## Triticum aestivum P16159 Alpha-amylase/trypsin inhibitor CM16

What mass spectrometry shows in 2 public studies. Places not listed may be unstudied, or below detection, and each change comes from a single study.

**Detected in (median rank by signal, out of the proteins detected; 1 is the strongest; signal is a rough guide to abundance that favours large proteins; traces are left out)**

- wheat flour; #7 of 1900 (1 study)
- sourdough (microbial community with Triticum aestivum); #8 of 2500 (1 study)
- yeast bread (Triticum aestivum with Saccharomyces cerevisiae); #6 of 1400 (1 study)
- sourdough bread (microbial community with Triticum aestivum); #8 of 1800 (1 study)

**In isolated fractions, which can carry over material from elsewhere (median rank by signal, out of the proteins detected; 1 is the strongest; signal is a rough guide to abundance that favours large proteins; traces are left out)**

- grain, chloroform-methanol extract; #6 of 85 (1 study)